== Protein content of C. elegans embryo extracts (DMSO control, SNA-2::GFP and SNA-3 degron strain) (rows 1–236 of 1893) ==

Embryos from a C. elegans strain carrying GFP-tagged SNA-2 and an auxin-inducible degron on SNA-3 were treated with the solvent DMSO for 1 h, and extracts were analysed by label-free mass spectrometry. SNA-2 is a component of the SL1 snRNP, which donates the spliced leader sequence added to the 5' end of many nematode mRNAs by trans-splicing. This DMSO treatment is the mock control for auxin-induced depletion of SNA-3.

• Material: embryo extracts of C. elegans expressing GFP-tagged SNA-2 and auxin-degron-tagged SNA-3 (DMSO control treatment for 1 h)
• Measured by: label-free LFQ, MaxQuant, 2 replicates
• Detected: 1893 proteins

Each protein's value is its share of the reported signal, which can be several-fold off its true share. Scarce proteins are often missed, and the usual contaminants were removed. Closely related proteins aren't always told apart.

1. vit-6 (Vitellogenin-6) [P18948] [9%]
2. vit-5 (Vitellogenin-5) [P06125] [6.5%]
3. vit-2 (Vitellogenin-2) [P05690] [6%]
4. eef-1A.1 (Elongation factor 1-alpha) [P53013] [3.2%]
5. sip-1 (Stress-induced protein 1) [Q20363] [2.4%]
6. hsp-1 (Heat shock protein hsp-1) [P09446] [1.7%]
7. hsp-90 (Heat shock protein 90) [Q18688] [1.4%]
8. eef-2 (Elongation factor 2) [P29691] [1.3%]
9. act-4/act-3/act-1 (Actin-4) [P10986] [1.1%]
10. tbb-1 (Tubulin beta chain) [O17921] [0.99%]
11. tba-2 (Tubulin alpha-2 chain) [P34690] [0.94%]
12. rpl-4 (Large ribosomal subunit protein uL4) [O02056] [0.93%]
13. rack-1 (Small ribosomal subunit protein RACK1) [Q21215] [0.88%]
14. ahcy-1 (Adenosylhomocysteinase) [P27604] [0.83%]
15. rpl-5 (Large ribosomal subunit protein uL18) [P49405] [0.78%]
16. rps-4 (Small ribosomal subunit protein eS4) [Q9N3X2] [0.75%]
17. vit-3 (Vitellogenin-3) [Q9N4J2] [0.71%]
18. rpl-7 (Large ribosomal subunit protein uL30) [O01802] [0.68%]
19. rps-0 (Small ribosomal subunit protein uS2) [P46769] [0.63%]
20. rplp-0 (Large ribosomal subunit protein uL10) [Q93572] [0.62%]
21. rps-12 (Small ribosomal subunit protein eS12) [P49196] [0.55%]
22. rpl-6 (Large ribosomal subunit protein eL6) [P47991] [0.54%]
23. rps-3A (Small ribosomal subunit protein eS1) [P48154] [0.53%]
24. cyn-7 (Peptidyl-prolyl cis-trans isomerase 7) [P52015] [0.52%]
25. rpl-18 (Large ribosomal subunit protein eL18) [O45946] [0.51%]
26. gpd-1 (Glyceraldehyde-3-phosphate dehydrogenase 1) [P04970] [0.51%]
27. pygl-1 (Alpha-1,4 glucan phosphorylase) [Q9N5U1] [0.47%]
28. aldo-2 (Fructose-bisphosphate aldolase 2) [P46563] [0.47%]
29. rpl-8 (Large ribosomal subunit protein uL2) [Q9XVF7] [0.47%]
30. par-5 (14-3-3-like protein 1) [P41932] [0.47%]
31. rps-9 (Small ribosomal subunit protein uS4) [Q20228] [0.47%]
32. cdc-48.2 (Transitional endoplasmic reticulum ATPase homolog 2) [P54812] [0.46%]
33. prdx-2 (Peroxiredoxin prdx-2) [A0A0K3AUJ9] [0.46%]
34. enol-1 (Enolase) [Q27527] [0.45%]
35. nasp-2 (Tetratricopeptide SHNi-TPR domain-containing protein) [O17687] [0.45%]
36. rps-8 (Small ribosomal subunit protein eS8) [P48156] [0.44%]
37. rps-3 (Small ribosomal subunit protein uS3) [P48152] [0.44%]
38. rps-2 (Small ribosomal subunit protein uS5) [P51403] [0.44%]
39. tkt-1 (transketolase) [O17759] [0.42%]
40. rpl-3 (Large ribosomal subunit protein uL3) [P50880] [0.41%]
41. rplp-1 (Large ribosomal subunit protein P1) [P91913] [0.39%]
42. vit-1 (Vitellogenin-1) [P55155] [0.37%]
43. rps-11 (Small ribosomal subunit protein uS17) [Q20206] [0.37%]
44. rps-10 (Plectin/eS10 N-terminal domain-containing protein) [O01869] [0.37%]
45. rps-16 (Small ribosomal subunit protein uS9) [Q22054] [0.36%]
46. rpl-18A (Large ribosomal subunit protein eL20) [O44480] [0.34%]
47. rpl-7A (Large ribosomal subunit protein eL8) [Q966C6] [0.34%]
48. rpl-19 (Large ribosomal subunit protein eL19) [O02639] [0.33%]
49. rps-20 (Small ribosomal subunit protein uS10) [Q8WQA8] [0.32%]
50. rpl-10a (Large ribosomal subunit protein uL1) [Q9N4I4] [0.32%]
51. ndk-1 (Nucleoside diphosphate kinase) [Q93576] [0.31%]
52. rpl-27a (Large ribosomal subunit protein uL15) [Q9BKU5] [0.3%]
53. CELE_W08E12.7 (Peptidase M24 domain-containing protein) [Q9N5B3] [0.29%]
54. rpl-27 (Large ribosomal subunit protein eL27) [P91914] [0.29%]
55. tct-1 (Translationally-controlled tumor protein homolog) [Q93573] [0.29%]
56. hsp-110 (Heat shock protein 110) [Q05036] [0.29%]
57. rps-19 (Small ribosomal subunit protein eS19) [O18650] [0.29%]
58. rpl-21 (Large ribosomal subunit protein eL21) [P34334] [0.29%]
59. pam-1 (Puromycin-sensitive aminopeptidase) [Q4TT88] [0.29%]
60. icd-2 (Nascent polypeptide-associated complex subunit alpha) [Q86S66] [0.29%]
61. chc-1 (Probable clathrin heavy chain 1) [P34574] [0.29%]
62. rpl-9 (Large ribosomal subunit protein uL6) [Q95Y90] [0.28%]
63. rpl-15 (Large ribosomal subunit protein eL15) [P91374] [0.28%]
64. rps-7 (Small ribosomal subunit protein eS7) [Q23312] [0.28%]
65. tsn-1 (Staphylococcal nuclease domain-containing protein 1) [Q19328] [0.28%]
66. uba-1 (E1 ubiquitin-activating enzyme) [Q27481] [0.27%]
67. rpl-13 (Large ribosomal subunit protein eL13) [P91128] [0.25%]
68. rps-18 (Small ribosomal subunit protein uS13) [O18240] [0.25%]
69. rplp-2.1 (Large ribosomal subunit protein P2) [O01504] [0.25%]
70. nap-1 (Nucleosome assembly protein 1-like 1) [Q19007] [0.25%]
71. rps-5 (Small ribosomal subunit protein uS7) [P49041] [0.24%]
72. rpl-17 (Large ribosomal subunit protein uL22) [Q9BL19] [0.24%]
73. pdi-1 (Protein disulfide-isomerase 1) [Q17967] [0.24%]
74. rpn-1 (26S proteasome non-ATPase regulatory subunit 2) [Q9GZH5] [0.23%]
75. rpl-10L (Large ribosomal subunit protein uL16) [Q09533] [0.23%]
76. inf-1 (Eukaryotic initiation factor 4A) [P27639] [0.23%]
77. lbp-9 (Fatty acid-binding protein homolog 9) [Q965W1] [0.23%]
78. rpl-12 (Large ribosomal subunit protein uL11) [P61866] [0.23%]
79. ola-1 (Obg-like ATPase 1) [P91917] [0.22%]
80. rplp-2.2 (Large ribosomal subunit protein P2) [Q9U1X9] [0.22%]
81. pck-2 (Phosphoenolpyruvate carboxykinase [GTP]) [O02286] [0.22%]
82. mel-32 (Serine hydroxymethyltransferase) [P50432] [0.22%]
83. cct-2 (T-complex protein 1 subunit beta) [P47207] [0.21%]
84. hel-1 (Spliceosome RNA helicase DDX39B homolog) [Q18212] [0.21%]
85. pfn-1 (Profilin-1) [Q9XW16] [0.21%]
86. pab-1 (Polyadenylate-binding protein) [Q9U302] [0.21%]
87. vig-1 (Hyaluronan/mRNA-binding protein domain-containing protein) [H2KYR1] [0.21%]
88. rpl-23 (Large ribosomal subunit protein uL14) [P48158] [0.21%]
89. rps-15a (Ribosomal Protein, Small subunit) [O17218] [0.2%]
90. rps-17 (Small ribosomal subunit protein eS17) [O01692] [0.2%]
91. mdh-1 (Malate dehydrogenase, cytoplasmic) [Q9UAV5] [0.19%]
92. imb-3 (Importin N-terminal domain-containing protein) [Q9N5V3] [0.19%]
93. rps-24 (Small ribosomal subunit protein eS24) [Q1XFY9] [0.19%]
94. rpl-23A.2 (Large ribosomal subunit protein uL23B) [Q20647] [0.18%]
95. rps-15 (Small ribosomal subunit protein uS19) [Q9XVP0] [0.18%]
96. rps-27 (Small ribosomal subunit protein eS27) [Q9TXP0] [0.18%]
97. cct-8 (T-complex protein 1 subunit theta) [Q9N358] [0.18%]
98. prmt-1 (Protein arginine N-methyltransferase 1) [Q9U2X0] [0.18%]
99. rps-14 (Small ribosomal subunit protein uS11) [P48150] [0.18%]
100. cct-3 (T-complex protein 1 subunit gamma) [Q9N4J8] [0.18%]
101. clec-87 (C-type lectin domain-containing protein 87) [Q9XVS3] [0.18%]
102. rps-23 (Small ribosomal subunit protein uS12) [Q19877] [0.18%]
103. his-1 (Histone H4) [P62784] [0.18%]
104. rpl-36 (Large ribosomal subunit protein eL36) [P49181] [0.17%]
105. ran-1 (GTP-binding nuclear protein ran-1) [O17915] [0.17%]
106. iff-1 (Eukaryotic translation initiation factor 5A-1) [P34563] [0.17%]
107. C07D8.6 (NADP-dependent oxidoreductase domain-containing protein) [P91020] [0.17%]
108. rps-25 (Small ribosomal subunit protein eS25) [P52821] [0.17%]
109. CELE_R05H5.3 (protein-disulfide reductase) [Q21763] [0.17%]
110. cct-4 (T-complex protein 1 subunit delta) [P47208] [0.16%]
111. rpl-14 (Large ribosomal subunit protein eL14) [Q9XVE9] [0.16%]
112. icd-1 (Transcription factor BTF3 homolog) [Q18885] [0.16%]
113. cct-1 (T-complex protein 1 subunit alpha) [P41988] [0.16%]
114. fasn-1 (Fatty acid synthase) [P91871] [0.16%]
115. pyk-1 (Pyruvate kinase) [B7WNA0] [0.16%]
116. rpl-34 (Large ribosomal subunit protein eL34) [A3QMC5] [0.16%]
117. pdi-2 (Protein disulfide-isomerase 2) [Q17770] [0.16%]
118. mdh-2 (Malate dehydrogenase, mitochondrial) [O02640] [0.15%]
119. idh-1 (Isocitrate dehydrogenase) [H9G2T4] [0.15%]
120. rpl-35A (Large ribosomal subunit protein eL33) [P49180] [0.15%]
121. rpl-13A (Large ribosomal subunit protein uL13) [Q27389] [0.15%]
122. chdp-1 (Calponin homology domain-containing protein) [P91027] [0.15%]
123. pas-5 (Proteasome subunit alpha type-5) [Q95008] [0.15%]
124. rpl-22 (Large ribosomal subunit protein eL22) [P52819] [0.15%]
125. acly-2 (ATP-citrate synthase) [P90731] [0.14%]
126. cct-5 (T-complex protein 1 subunit epsilon) [P47209] [0.14%]
127. rpn-8 (26S proteasome non-ATPase regulatory subunit 7) [O61792] [0.14%]
128. hsp-60 (Chaperonin homolog Hsp-60, mitochondrial) [P50140] [0.14%]
129. cdc-48.1 (Transitional endoplasmic reticulum ATPase homolog 1) [P54811] [0.14%]
130. rpn-2 (26S proteasome non-ATPase regulatory subunit 1) [Q18115] [0.14%]
131. lea-1 (Plant Late Embryo Abundant (LEA) related) [H2FLL1] [0.14%]
132. rpl-24 (Large ribosomal subunit protein eL24) [O01868] [0.14%]
133. C36A4.4 (Probable UDP-N-acetylglucosamine pyrophosphorylase) [Q18493] [0.14%]
134. rpl-35 (Large ribosomal subunit protein uL29) [P34662] [0.14%]
135. pdi-3 (Protein disulfide-isomerase) [G5ED07] [0.14%]
136. rpl-11.1/rpl-11.2 (Large ribosomal subunit protein uL5A) [Q94300] [0.14%]
137. srlf-1 (SXP/RAL-2 family protein Ani s 5-like cation-binding domain-containing protein) [Q17698] [0.14%]
138. vgln-1 (K Homology domain-containing protein) [Q17832] [0.14%]
139. rpn-9 (26S proteasome non-ATPase regulatory subunit 13) [Q22253] [0.13%]
140. paa-1 (Probable serine/threonine-protein phosphatase PP2A regulatory subunit) [Q09543] [0.13%]
141. F53E2.2 (Actin-depolymerizing factor 1, isoforms a/b) [Q07750] [0.13%]
142. phdh-1 (D-3-phosphoglycerate dehydrogenase) [O17626] [0.13%]
143. gdi-1 (Rab GDP dissociation inhibitor) [Q2V4S2] [0.13%]
144. hrpr-1 (RRM domain-containing protein) [Q9NLD1] [0.13%]
145. rps-13 (Small ribosomal subunit protein uS15) [P51404] [0.13%]
146. cct-7 (T-complex protein 1 subunit eta) [Q9TZS5] [0.13%]
147. tba-1 (Tubulin alpha chain) [H2L2E8] [0.12%]
148. tpi-1 (Triosephosphate isomerase) [Q10657] [0.12%]
149. rpn-3 (26S proteasome non-ATPase regulatory subunit 3) [Q04908] [0.12%]
150. vdac-1 (Probable voltage-dependent anion-selective channel) [Q21752] [0.12%]
151. rbm-3.2 (RRM domain-containing protein) [O45713] [0.12%]
152. rps-26 (Small ribosomal subunit protein eS26) [O45499] [0.12%]
153. cpr-6 (Cathepsin B-like cysteine proteinase 6) [P43510] [0.12%]
154. ears-1 (glutamate--tRNA ligase) [Q23315] [0.12%]
155. gsr-1 (Glutathione reductase, mitochondrial) [Q93379] [0.12%]
156. cpl-1 (Cathepsin L-like) [O45734] [0.12%]
157. asns-2 (Asparagine synthetase [glutamine-hydrolyzing]) [Q21463] [0.12%]
158. prp-19 (Pre-mRNA-processing factor 19) [Q10051] [0.11%]
159. F46H5.3 (Probable arginine kinase F46H5.3) [Q10454] [0.11%]
160. egl-45 (Eukaryotic translation initiation factor 3 subunit A) [P34339] [0.11%]
161. gdh-1 (Glutamate dehydrogenase) [Q23621] [0.11%]
162. rpl-30 (Large ribosomal subunit protein eL30) [Q9XWS4] [0.11%]
163. plin-1 (Perilipin-1 homolog) [A8WHP8] [0.11%]
164. cct-6 (T-complex protein 1 subunit zeta) [P46550] [0.11%]
165. glp-4 (Valine--tRNA ligase) [Q9U1Q4] [0.11%]
166. lap-2 (Putative aminopeptidase W07G4.4) [Q27245] [0.11%]
167. pas-6 (Proteasome subunit alpha type-1) [O44156] [0.11%]
168. pgk-1 (Probable phosphoglycerate kinase) [P91427] [0.11%]
169. mcm-4 (DNA replication licensing factor mcm-4) [Q95XQ8] [0.11%]
170. rnr-1 (Ribonucleoside-diphosphate reductase large subunit) [Q03604] [0.11%]
171. gtbp-1 (Ras GTPase-activating protein-binding protein gtbp-1) [Q21351] [0.11%]
172. pas-1 (Proteasome subunit alpha type-6) [O17586] [0.11%]
173. ima-2 (Importin subunit alpha-2) [P91276] [0.11%]
174. rps-6 (Small ribosomal subunit protein eS6) [Q9NEN6] [0.11%]
175. sqv-4 (UDP-glucose 6-dehydrogenase) [Q19905] [0.1%]
176. rpl-32 (60S ribosomal protein L32) [Q22716] [0.1%]
177. C28H8.3 (Uncharacterized helicase C28H8.3) [Q09475] [0.1%]
178. aars-2 (Alanine--tRNA ligase, cytoplasmic) [O01541] [0.1%]
179. vit-4 (Vitellogenin-4) [P18947] [0.1%]
180. fkb-6 (peptidylprolyl isomerase) [O45418] [0.1%]
181. ZC434.8 (Probable arginine kinase ZC434.8) [Q27535] [0.1%]
182. his-11/his-4/his-48/… (Histone H2B 1) [P04255] [0.1%]
183. pas-2 (Proteasome subunit alpha type-2) [Q27488] [0.1%]
184. pgm-3 (Phosphoacetylglucosamine mutase) [Q19680] [0.1%]
185. adk-1 (Adenosine kinase) [Q93934] [0.1%]
186. aco-2 (Probable aconitate hydratase, mitochondrial) [P34455] [0.1%]
187. copa-1 (Coatomer subunit alpha) [Q9N4H7] [0.1%]
188. cand-1 (Cullin-associated NEDD8-dissociated protein 1) [G5ED41] [0.099%]
189. cyn-3 (Peptidyl-prolyl cis-trans isomerase 3) [P52011] [0.098%]
190. pbs-7 (Proteasome subunit beta) [P90868] [0.098%]
191. pas-4 (Proteasome subunit alpha type-7) [Q95005] [0.098%]
192. rpt-3 (Probable 26S proteasome regulatory subunit 6B) [P46502] [0.097%]
193. mcm-2 (DNA helicase) [Q9XXI9] [0.095%]
194. rpl-36A (Large ribosomal subunit protein eL42) [P48166] [0.095%]
195. pbs-6 (Proteasome subunit beta type-1) [P34286] [0.095%]
196. fkb-2 (Peptidyl-prolyl cis-trans isomerase) [Q9U2Q8] [0.095%]
197. gst-7 (Probable glutathione S-transferase 7) [P91253] [0.095%]
198. aco-1 (Cytoplasmic aconitate hydratase) [Q23500] [0.094%]
199. clec-266 (C-type lectin domain-containing protein) [H2KZ07] [0.094%]
200. rps-28 (Small ribosomal subunit protein eS28) [Q95Y04] [0.094%]
201. pas-3 (Proteasome subunit alpha type-4) [Q9N599] [0.093%]
202. eif-3.B (Eukaryotic translation initiation factor 3 subunit B) [Q9XWI6] [0.093%]
203. mcm-3 (DNA helicase) [Q9XVR7] [0.092%]
204. rpl-38 (Large ribosomal subunit protein eL38) [O17570] [0.092%]
205. eif-2gamma (protein-synthesizing GTPase) [Q95XR0] [0.091%]
206. usp-14 (Ubiquitin carboxyl-terminal hydrolase 14) [Q17361] [0.091%]
207. pas-7 (Proteasome subunit alpha type-3) [Q09583] [0.09%]
208. dhc-1 (Dynein heavy chain, cytoplasmic) [Q19020] [0.089%]
209. gst-1 (Glutathione S-transferase P) [P10299] [0.089%]
210. crt-1 (Calreticulin) [P27798] [0.089%]
211. CELE_W07E11.1 (glutamate synthase (NADH)) [K8F7V7] [0.089%]
212. pyp-1 (Inorganic pyrophosphatase 1) [Q18680] [0.089%]
213. rpl-31 (Large ribosomal subunit protein eL31) [Q9U332] [0.088%]
214. copb-2 (Probable coatomer subunit beta') [Q20168] [0.088%]
215. sti-1 (Stress-induced-phosphoprotein 1) [O16259] [0.087%]
216. gcn-1 (TOG domain-containing protein) [B3CJ34] [0.087%]
217. pcn-1 (Proliferating cell nuclear antigen) [O02115] [0.087%]
218. sars-1 (Probable serine--tRNA ligase, cytoplasmic) [Q18678] [0.086%]
219. rps-27A (Ubiquitin-like protein 1-ribosomal protein eS31 fusion protein) [P37165] [0.086%]
220. dars-1 (Aspartate--tRNA ligase, cytoplasmic) [Q03577] [0.085%]
221. vha-12 (V-type proton ATPase subunit B 1) [Q19626] [0.084%]
222. gyg-2 (glycogenin glucosyltransferase) [O45819] [0.084%]
223. rpa-1 (Probable replication factor A 73 kDa subunit) [Q19537] [0.084%]
224. T19H12.2 (Acidic leucine-rich nuclear phosphoprotein 32-related protein 2) [O01615] [0.083%]
225. ubc-18 (Ubiquitin-conjugating enzyme E2 ubc-18) [Q21633] [0.083%]
226. hip-1 (STI1 domain-containing protein) [G5EE04] [0.083%]
227. ftt-2 (14-3-3-like protein 2) [Q20655] [0.082%]
228. lin-53 (Probable histone-binding protein lin-53) [P90916] [0.082%]
229. eef-1B.2/eef-1B.1 (Probable elongation factor 1-beta/1-delta 2) [Q9U2H9] [0.081%]
230. dut-1 (dUTP diphosphatase) [G5EET2] [0.08%]
231. hsp-6 (Heat shock protein hsp-6) [P11141] [0.08%]
232. mcm-5 (DNA replication licensing factor mcm-5) [Q21902] [0.08%]
233. plp-1 (Transcriptional activator plp-1) [Q94230] [0.079%]
234. pbs-5 (Proteasome subunit pbs-5) [Q9XUV0] [0.077%]
235. rmd-2 (TPR_REGION domain-containing protein) [Q8MQB5] [0.077%]
236. eel-1 (HECT-type E3 ubiquitin transferase) [U4PBY0] [0.077%]

Yolk proteins lead the list: vitellogenins VIT-6, VIT-5 and VIT-2 are loaded into oocytes and stored in the embryo. Translation elongation factors, HSP-70 and HSP-90 chaperones, ribosomal proteins and glycolytic enzymes fill most of the remaining top positions.